Title: Amygdala metabolites in antibiotic-treated versus conventional male mice at ZT23

Adult male mice were given an antibiotic cocktail of ampicillin, gentamicin, vancomycin and imipenem in their drinking water for 14 days, which depletes the gut microbiota. Conventional controls drank untreated water. The amygdala was sampled at Zeitgeber time 23, late in the dark (active) phase, one hour before lights on, and analyzed by untargeted negative-mode LC-MS.

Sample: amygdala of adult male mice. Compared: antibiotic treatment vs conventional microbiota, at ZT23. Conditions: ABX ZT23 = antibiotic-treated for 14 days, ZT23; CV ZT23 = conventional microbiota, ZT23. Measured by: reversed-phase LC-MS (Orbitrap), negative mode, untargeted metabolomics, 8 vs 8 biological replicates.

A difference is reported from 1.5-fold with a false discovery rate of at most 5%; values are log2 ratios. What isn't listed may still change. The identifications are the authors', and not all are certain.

Of 105 compounds tested, none was higher and 1 lower in “ABX ZT23” than in “CV ZT23”.

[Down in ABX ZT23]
metabolite	log2_fold_change	same_direction_in
CAR 2:0	-1.8	8/8

Acetylcarnitine is lower in antibiotic-treated mice. Acetyl groups can derive from acetate, a short-chain fatty acid produced largely by gut bacteria, which may link this change to microbiota depletion.